## nsrR (HTH-type transcriptional repressor NsrR) in Proteus mirabilis

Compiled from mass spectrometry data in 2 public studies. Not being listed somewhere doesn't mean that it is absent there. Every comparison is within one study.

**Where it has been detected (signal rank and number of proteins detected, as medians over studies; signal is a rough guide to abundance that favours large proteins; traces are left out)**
• cultured cells — no. 990 of 1700 (1 study)
• biofilm (Proteus mirabilis with Enterococcus faecalis) — no. 2000 of 5000 (1 study)
• biofilm (Proteus mirabilis with Escherichia coli) — no. 2100 of 5300 (1 study)
• biofilm (Proteus mirabilis with Escherichia coli with Enterococcus faecalis) — no. 2400 of 5700 (1 study)